## SAUSA300_1653 – UPF0173 metal-dependent hydrolase SAUSA300_1653, Staphylococcus aureus

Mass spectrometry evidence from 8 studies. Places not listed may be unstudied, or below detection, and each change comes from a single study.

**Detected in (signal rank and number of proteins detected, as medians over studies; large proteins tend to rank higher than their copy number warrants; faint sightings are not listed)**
* cultured cells [no. 400 of 1400 (7 studies, 140 to 640)]

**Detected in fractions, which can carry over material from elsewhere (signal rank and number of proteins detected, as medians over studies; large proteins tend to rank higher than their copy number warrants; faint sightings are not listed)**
* cultured cells, culture medium [no. 260 of 950 (2 studies, 140 to 390)]

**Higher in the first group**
* cells of Staphylococcus aureus USA300 LAC grown in TSB | 16 h vs 3 h of growth | 1.7× (n=4)

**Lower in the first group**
* Staphylococcus aureus USA300 Lac (JE2) cells | 6 µM L15 (5 h) vs DMSO | 1.6× (n=4)
* Staphylococcus aureus JE2 (MRSA) cultures grown on agar | growth in milk vs growth on BHI | 3.8× (n=5)
* Staphylococcus aureus JE2 (MRSA) cultures grown on agar | growth in milk vs growth on bovine serum | 2.8× (n=5)